At1g06510 – Uncharacterized protein in Arabidopsis thaliana

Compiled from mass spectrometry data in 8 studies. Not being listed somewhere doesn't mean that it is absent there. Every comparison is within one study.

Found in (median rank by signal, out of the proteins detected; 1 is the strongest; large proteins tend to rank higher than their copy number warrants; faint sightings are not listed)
• whole plant  #2900 of 6500 (3 studies, 2000 to 3400)
• seedling  #3200 of 6100 (5 studies, 1500 to 3900)

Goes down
• Arabidopsis thaliana plants; carbon starvation vs control with carbon, in atg7 knockout: 3.6x (n=4)